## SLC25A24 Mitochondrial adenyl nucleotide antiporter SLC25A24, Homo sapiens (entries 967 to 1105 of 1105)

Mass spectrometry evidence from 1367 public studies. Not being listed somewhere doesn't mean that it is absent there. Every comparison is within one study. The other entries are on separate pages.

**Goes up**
- lymphocyte-rich hepatocellular carcinoma vs adjacent normal tissue [formalin-fixed paraffin-embedded liver tissue from patients with hepatocellular carcinoma]: 4x (n=13)
- compound T (48 h) vs DMSO [human LNCaP cells]: 1.9x (n=3)
- day 15 of differentiation vs day 0, wild type [human LUHMES cells differentiated towards neurons in culture]: 3.1x (n=3)
- lung adenocarcinoma vs matched adjacent normal lung [surgically resected lung tissue from lung adenocarcinoma patients]: 8.5x (n=22)
- TGF-β1 (10 days) vs untreated [human MCF10A cells]: 1.6x (n=2)
- STARD7 shRNA knockdown vs control shRNA [human MCF7 breast cancer cells]: 1.6x (n=3)
- palbociclib (7 days) vs DMSO, in serum-containing medium [human MDA-MB-231 breast cancer cells]: 1.7x (n=2)
- palbociclib (7 days) vs DMSO, serum-free medium for the last 24 h [human MDA-MB-231 breast cancer cells]: 1.6x (n=3)
- MDA-MB-231 triple-negative breast cancer cells vs non-tumorigenic MCF-10A cells [human MDA-MB-231 breast cancer cells vs human MCF-10A breast epithelial cells]: 1.6x (n=9)
- doxycycline-induced EWSR1-FLI1 knockdown vs untreated [human MHH-ES-1 Ewing sarcoma cells with doxycycline-inducible EWSR1-FLI1 shRNA]: 1.6x (n=3)
- 100 nM crenolanib vs DMSO control [human MOLM-14 acute myeloid leukemia cells]: 1.4x (n=3)
- crenolanib plus HPI-1 combination vs DMSO control [human MOLM-14 acute myeloid leukemia cells]: 1.4x (n=3)
- differentiation medium vs proliferation medium [immortalized human skeletal muscle cells (7304.1 line) in differentiation medium vs immortalized human skeletal muscle cells (7304.1 line) in proliferation medium]: 1.7x (n=3)
- PRLX-93936 (500 nM, 10 h) vs DMSO [human PANC-1 pancreatic cancer cells]: 1.6x (n=3)
- pancreatic ductal adenocarcinoma vs normal [formalin-fixed paraffin-embedded pancreas tissue from people]: 2.3x (n=9)
- day 59 duct-like organoids vs day 13 pancreatic progenitors [pancreatic cells differentiated in vitro from human embryonic stem cell line HUES8]: 1.7x (n=3)
- 500 nM brequinar (7 days) vs DMSO [human PaTu-8902 pancreatic cancer cells]: 1.4x (n=3)
- 5 uM brequinar (7 days) vs DMSO [human PaTu-8902 pancreatic cancer cells]: 1.5x (n=3)
- 5 uM brequinar (24 h) vs DMSO [human PaTu-8988T pancreatic cancer cells]: 1.3x (n=3)
- compound T (48 h) vs DMSO [human PC3 cells]: 1.6x (n=3)
- doxycycline-induced EWSR1-FLI1 knockdown vs untreated [human POE Ewing sarcoma cells with doxycycline-inducible EWSR1-FLI1 shRNA]: 1.5x (n=3)
- ZNF217 knockout vs wild type [human RC-K8 lymphoma cell clones]: 1.5x (n=4)
- doxycycline-induced EWSR1-FLI1 knockdown vs untreated [human RD-ES Ewing sarcoma cells with doxycycline-inducible EWSR1-FLI1 shRNA]: 1.5x (n=3)
- day 18 vs day 0 of neuronal induction, 2D culture [human ReNcell neural stem cells differentiated into neurons]: 1.6x (n=2)
- day 3 vs day 0 of neuronal induction, 3D culture [human ReNcell neural stem cells differentiated into neurons]: 1.4x (n=2)
- day 8 vs day 0 of neuronal induction, 3D culture [human ReNcell neural stem cells differentiated into neurons]: 1.7x (n=2)
- day 18 vs day 0 of neuronal induction, 3D culture [human ReNcell neural stem cells differentiated into neurons]: 1.7x (n=2)
- differentiated vs undifferentiated, wild type [human SH-SY5Y neuroblastoma cells]: 1.6x (n=3)
- FT671 vs DMSO, undifferentiated [human SH-SY5Y neuroblastoma cells]: 1.7x (n=3)
- retinoic acid in 10% FBS for 6 days vs undifferentiated [human SH-SY5Y neuroblastoma cells]: 2.5x (n=3)
- retinoic acid then retinoic acid plus TPA in 10% FBS for 6 days vs undifferentiated [human SH-SY5Y neuroblastoma cells]: 2.1x (n=3)
- retinoic acid in 3% FBS for 6 days vs undifferentiated [human SH-SY5Y neuroblastoma cells]: 2.3x (n=3)
- retinoic acid then retinoic acid plus TPA in 3% FBS for 6 days vs undifferentiated [human SH-SY5Y neuroblastoma cells]: 2x (n=3)
- differentiation for 10 days vs undifferentiated, wild type [human SH-SY5Y neuroblastoma cells]: 1.8x (n=3)
- doxycycline-induced EWSR1-FLI1 knockdown vs untreated [human SK-ES-1 Ewing sarcoma cells with doxycycline-inducible EWSR1-FLI1 shRNA]: 1.5x (n=3)
- 4 days vs 0 min of differentiation [human pluripotent stem cells differentiating into cerebral organoids]: 1.4x (n=4)
- 8 days vs 0 min of differentiation [human pluripotent stem cells differentiating into cerebral organoids]: 1.6x (n=4)
- 20 nm ammonium gold nanoparticles (15 µg/mL, 24 h) vs untreated [undifferentiated human THP-1 monocytic cells]: 1.6x (n=3)
- MVA infection (12 h) vs mock-infected (12 h) [PMA-differentiated human THP-1 macrophages]: 1.4x (n=2)
- MVA infection with cytosine arabinoside (12 h) vs mock-infected (12 h) [PMA-differentiated human THP-1 macrophages]: 1.3x (n=2)
- PMA-differentiated M0 macrophages vs undifferentiated THP-1 monocytes [PMA-differentiated human THP-1 macrophages vs human THP-1 cells]: 3.7x (n=3)
- 2% DMSO vs N2B27 medium without DMSO [human naive pluripotent stem cells differentiated in 2D culture toward trophectoderm]: 2.5x

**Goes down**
- 22Rv1 prostate cancer cells vs benign RWPE-1 cells, both in MEM [human 22Rv1 prostate cancer cells vs human RWPE-1 benign prostate epithelial cells]: 4.8x (n=3)
- dBET6-resistant vs parental [human A1847 ovarian cancer cells]: 2x (n=4)
- thalidomide-degrader-resistant vs parental [human A1847 ovarian cancer cells]: 2x (n=4)
- TGS1 knockdown vs control shRNA [human acute myeloid leukaemia cells]: 1.9x (n=3)
- ulcerative colitis affected area vs control [ascending colon biopsies from pediatric patients]: 1.6x (n=30)
- EBV infection (2 days) vs uninfected [primary B cells isolated from human peripheral blood and cultured]: 1.8x (n=3)
- EBV infection (4 days) vs uninfected [primary B cells isolated from human peripheral blood and cultured]: 3.9x (n=3)
- EBV infection (7 days) vs uninfected [primary B cells isolated from human peripheral blood and cultured]: 7.2x (n=3)
- EBV infection (14 days) vs uninfected [primary B cells isolated from human peripheral blood and cultured]: 13x (n=3)
- EBV infection (28 days) vs uninfected [primary B cells isolated from human peripheral blood and cultured]: 9.8x (n=3)
- ERRα shRNA knockdown vs control shRNA [human Caki-1 clear cell renal carcinoma cells]: 1.8x (n=3)
- day 120 vs day 0 of differentiation [human cerebral organoids derived from stem cells]: 1.3x (n=4)
- 96 h after BCR stimulation vs before stimulation [primary chronic lymphocytic leukemia B cells from peripheral blood of patients, cultured ex vivo]: 1.5x (n=6)
- colorectal cancer vs adenoma [colorectal carcinoma tissue vs colorectal adenoma tissue]: 1.8x (n=30)
- cysteine-free medium vs complete medium (24 h) [human HEK293T cells]: 1.6x (n=4)
- MG132 vs DMSO in cysteine-free medium [human HEK293T cells]: 2.2x (n=4)
- MLN4924 vs DMSO in cysteine-free medium [human HEK293T cells]: 2.2x (n=4)
- PNPLA3-I148M vs wild-type PNPLA3 [human Hep3B hepatoma cells with endogenous PNPLA3 (HiBiT-tagged)]: 1.4x (n=8)
- 25 µM mitragynine (24 h) vs DMSO vehicle [human HT-29 colorectal adenocarcinoma cells]: 2x (n=5)
- iPSC 201B7 vs parental dermal fibroblasts [human induced pluripotent stem cells 201B7 vs human dermal fibroblasts HDF1388 in culture]: 1.9x (n=3)
- hepatocellular carcinoma vs intrahepatic cholangiocarcinoma on normal liver [fresh-frozen tumour tissue from patients with liver or bile duct cancers]: 14x (n=6)
- LNCaP prostate cancer cells vs benign RWPE-1 cells, both in MEM [human LNCaP prostate cancer cells vs human RWPE-1 benign prostate epithelial cells]: 5.7x (n=3)
- classical Hodgkin lymphoma cells vs germinal centre B cells [laser-microdissected cells from FFPE lymph node tissue of a patient with composite lymphoma]: 3.1x (n=4, technical repeats)
- classical Hodgkin lymphoma cells vs small lymphocytic lymphoma cells [laser-microdissected cells from FFPE lymph node tissue of a patient with composite lymphoma]: 2.2x (n=4, technical repeats)
- TA shRNA knockdown vs wild type (10 days) [human MKL-1 Merkel cell carcinoma cells]: 1.8x (n=3)
- PC3 prostate cancer cells vs benign RWPE-1 cells, both in MEM [human PC3 prostate cancer cells vs human RWPE-1 benign prostate epithelial cells]: 1.9x (n=3)
- palbociclib alone (enlarged) vs palbociclib plus Torin1 for 6 days [human RPE1 cells arrested in G1 with palbociclib]: 1.5x (n=3)
- periprosthetic joint infection vs non-infectious arthroplasty failure [sonicate fluid from arthroplasty components removed at revision surgery from people]: 2.2x (n=24)
- chronic vs acute stimulation at day 8 [in vitro stimulated primary human T cells]: 1.7x (n=3)
- reconditioning with whole blood vs decellularized [tissue-engineered human veins]: 1.5x (n=15)

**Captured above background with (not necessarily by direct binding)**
- HA-SARS-CoV ORF9b pull-down vs control pull-down [anti-HA pull-downs from human A549 cells expressing HA-tagged viral proteins]: 2.3x (n=4)
- 3xFLAG-AMBRA1 pull-down vs 3xFLAG alone [anti-FLAG pull-downs from human BT-16 atypical teratoid rhabdoid tumor cells]: 2x (n=5)
- COX4-Flag pull-down vs COA7 knockout control [anti-FLAG pull-downs from human cultured cells]: 5.4x (n=3)
- TMEM126A-Flag pull-down vs wild-type control, digitonin [anti-FLAG pull-downs from human cultured cells]: quantified only in TMEM126A-Flag Dig (n=3)
- x-alk-IAA probe with UV vs DMSO vehicle [neutravidin pull-downs of clicked probe-labeled proteins from human epithelial cancer cells]: 2.4x (n=4)
- V5-MOSPD2 pull-down vs untagged control pull-down [anti-V5 nanobody pull-downs from Toxoplasma gondii ME49-infected human foreskin fibroblasts]: quantified only in V5-MOSPD2 bait (n=2)
- anti-PP1 pull-down vs control IgG, mock-infected, 4 h [co-immunoprecipitates from human foreskin fibroblasts (HFF)]: quantified only in PP1 mock 4 h (n=3)
- wild-type envelope pull-down vs control pull-down [anti-FLAG pull-downs from human HaCaT keratinocytes expressing FLAG-tagged dengue virus envelope protein]: 3.2x (n=3)
- E273T envelope pull-down vs control pull-down [anti-FLAG pull-downs from human HaCaT keratinocytes expressing FLAG-tagged dengue virus envelope protein]: 5.3x (n=3)
- AGT-Mi-expressing cells vs untransfected cells, anti-AGT pull-down [anti-AGT immunoprecipitates from human HEK293 cells]: 2.2x (n=3)
- COX4-FLAG pull-down vs untagged control [anti-FLAG pull-downs from human HEK293 cells]: quantified only in COX4-FLAG WT (n=3)
- Drp1 nanotrap D7 pull-down vs GFP-Trap control [anti-Drp1 nanotrap and GFP-Trap pull-downs from soluble lysates of human HEK293 cells]: 2.1x (n=3)
- FLAG-TOM20 pull-down vs control pull-down [anti-FLAG pull-downs of mitochondria from human HEK293 Flp-In T-REx cells]: 4x (n=4)
- SFB-FAM134B pull-down vs SFB-empty pull-down, both with non-targeting siRNA [pull-downs of SFB-tagged proteins from human HEK293T cells]: 2.8x (n=3)
- AIFM1-HA pull-down vs mock [anti-HA pull-downs from human HEK293T AIFM1 knockout cells]: quantified only in AIFM1-HA (n=4)
- SunTag-tagged PFN1 M114T vs untagged PFN1 M114T [streptavidin pull-downs from methanol-fixed human HEK293T cells expressing profilin 1 variants, labelled in trans with antibody-APEX2]: 2.6x (n=3)
- AFG3L2-His pull-down vs cells without His-tagged bait [anti-His pull-downs from human HEK293T Flp-In T-REx cells after DSP cross-linking and digitonin lysis]: 17x (n=4)
- AFG3L2 E408Q-His pull-down vs cells without His-tagged bait [anti-His pull-downs from human HEK293T Flp-In T-REx cells after DSP cross-linking and digitonin lysis]: 12x (n=4)
- wild-type envelope pull-down vs control pull-down [anti-FLAG pull-downs from human Huh7 cells expressing FLAG-tagged dengue virus envelope protein]: 8.4x (n=3)
- STAT1-TurboID vs TurboID-GFP, no IFN-α2 [streptavidin pull-downs of biotinylated proteins from human MRC-5/hTERT lung fibroblasts expressing TurboID fusions]: quantified only in STAT1 0 min (n=3)
- probe 2 vs Navtemadlin alone without probe [streptavidin-enriched proteins from human SJSA-1 cells photo-crosslinked with clickable probes]: quantified only in Probe 2 (n=4)
- OB-b3 probe (1 µM) vs null probe (20 µM) [biotin-azide Neutravidin pull-downs of photo-crosslinked probe-labelled proteins from human SJSA-1 cells]: 2.9x (n=4)
- OP-1 probe (10 µM) vs null probe (20 µM) [biotin-azide Neutravidin pull-downs of photo-crosslinked probe-labelled proteins from human SJSA-1 cells]: 3.1x (n=4)
- PP-2 probe (5 µM) vs null probe (20 µM) [biotin-azide Neutravidin pull-downs of photo-crosslinked probe-labelled proteins from human SJSA-1 cells]: 6.5x (n=4)
- YFP-PML pull-down vs wild-type control pull-down, both untreated [anti-GFP nanobody pull-downs from nuclear extracts of human U2OS cells]: 4.9x (n=4)
- YFP-PML pull-down vs wild-type control pull-down, both treated with 1 uM arsenic for 2 h [anti-GFP nanobody pull-downs from nuclear extracts of human U2OS cells]: 5.7x (n=4)
- APEX2-ULK1-K46I vs APEX2 alone, both tethered to mitochondria [APEX2 proximity-labelling streptavidin pull-downs from human U2OS Flp-In T-REx cells expressing mitochondria-anchored FRB-FIS1]: 3.8x (n=3)

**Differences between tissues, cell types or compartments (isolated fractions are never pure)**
- embryonal carcinoma cells vs foreskin fibroblasts [Homo sapiens]: 5.7x lower (n=3)
- late vs early endosomes, infected without amphotericin B [Homo sapiens A549 cells]: 2.7x higher (n=3)
- blood outgrowth endothelial cells vs umbilical vein endothelial cells, both untreated [Homo sapiens]: 2.1x higher (n=3)
- density fraction 7 (mitochondria-enriched EVs) vs fraction 4 (endo-lysosomal-enriched EVs) [extracellular vesicles isolated by density gradient from postmortem brain tissue of individuals with Alzheimer's disease]: 4.9x higher (n=8)
- density fraction 8 vs fraction 1 [extracellular vesicles isolated by density gradient from postmortem brain tissue of individuals with Alzheimer's disease]: 4.6x higher (n=5)
- MAIT cells vs non-MAIT CD8+ T cells [FACS-sorted T cell populations from peripheral blood of healthy adult volunteers]: 2.3x higher (n=3)
- membrane/organelle fraction vs cytosol, resting cells [Homo sapiens CD4+ T cells]: 5.1x higher (n=3)
- isolated cerebral vessels vs bulk cortical tissue [cortical brain tissue of healthy adult humans]: 15x higher (n=4)
- embryonic stem cells vs foreskin fibroblasts [Homo sapiens]: 3x lower (n=3)
- FOXJ1-positive vs FOXJ1-negative epithelium [laser-microdissected epithelial cells from human fallopian tube lesions and high-grade serous carcinoma]: 1.5x higher (n=25)
- fibroblastic focus vs adjacent alveoli [Homo sapiens]: 2.4x lower (n=6)
- fibroblasts vs iPSCs [Homo sapiens]: 2.1x higher (n=3)
- foreskin fibroblasts vs H9 embryonic stem cells [Homo sapiens]: 1.5x higher (n=3)
- nuclear vs cytoplasmic fraction, mock-infected [Homo sapiens foreskin fibroblasts]: 1.9x lower (n=3)
- HCT116 vs HCT15 cells, both with BSA vehicle [Homo sapiens]: 2.2x lower (n=6)
- microsomes vs cell lysate [human HEK293T cells expressing cleavable epitope-tagged REEP5]: 1.6x lower (n=3)
- microsomes vs cell lysate [human HEK293T cells expressing cleavable epitope-tagged SEC61b]: 2.1x lower (n=3)
- hepatic stellate cells vs hepatocytes [Homo sapiens]: 58x higher (n=3)
- HepG2 cells vs PH5CH hepatocytes [Homo sapiens]: 2.1x lower (n=3)
- HT-29 cells vs iPSCs [Homo sapiens]: 1.7x higher (n=3)
- HUVECs vs iPSCs [Homo sapiens]: 1.7x higher (n=3)
- hiPS cells vs HEK293 cells, both carrying inducible KRAB-dCas9 [Homo sapiens]: 2.6x higher (n=3)
- neurites vs somata, wild-type ZNF804A [Homo sapiens iPSC-derived cortical neurons]: 1.6x lower (n=5)
- KURAMOCHI vs OVSAHO cells [Homo sapiens]: 1.6x higher (n=6)
- KURAMOCHI vs NIHOVCAR3 cells [Homo sapiens]: 2.8x higher (n=6)
- KURAMOCHI vs CAOV3 cells [Homo sapiens]: 1.9x higher (n=6)
- liver sinusoidal endothelial cells vs hepatocytes [Homo sapiens]: 44x higher (n=3)
- low-density vs normal-density neutrophils, both from G-CSF-treated donors [Homo sapiens]: 3.3x lower (n=6)
- MCF-7 vs HEK293 cells [Homo sapiens]: 24x higher (n=3)
- MoVes vs small EVs [extracellular vesicles from human MDA-MB-231 breast cancer cells]: 300x higher (n=3)
- hSYN1::dTomato+ neurons vs SOX2::EGFP+ progenitors at day 120 [Homo sapiens]: 1.4x higher (n=3)
- islets vs exocrine tissue, non-pregnant [Homo sapiens]: 1.7x higher (n=6)
- stroma vs tumor epithelium [Homo sapiens]: 4.7x lower (n=15)
- PC3 vs 22RV1 cells, both vehicle controls in full medium [Homo sapiens]: 2.5x higher (n=2)
- regulatory T cells vs conventional CD4+ T cells [Homo sapiens]: 1.8x higher (n=3)
- RS4;11 B-ALL cells vs EBV B lymphoblastoid cells [Homo sapiens cell surface]: 3x higher (n=3)
- SCC-25 cells vs HSC-6 cells [Homo sapiens]: 4.1x higher (n=3)
- extruded nanovesicles vs whole cell lysate [Homo sapiens trophectoderm stem cells]: 2.6x higher (n=5)
- extracellular vesicles vs whole cell lysate [Homo sapiens trophectoderm stem cells]: 2.3x lower (n=6)
- whole adipose tissue vs stromal vascular fraction [Homo sapiens]: 1.5x lower (n=7)